# Stromal antigen 2 (STAG2), Chlorocebus sabaeus

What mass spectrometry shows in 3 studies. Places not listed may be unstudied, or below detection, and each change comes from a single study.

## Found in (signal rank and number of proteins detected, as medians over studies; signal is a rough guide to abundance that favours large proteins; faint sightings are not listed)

Vero E6 cells | #1500 of 5100 (2 studies, 540 to 2500)
Vero E6 cells (Chlorocebus sabaeus with Severe acute respiratory syndrome coronavirus 2) | #1700 of 5200 (2 studies, 680 to 2700)
COS-7 cells | #3200 of 7900 (1 study)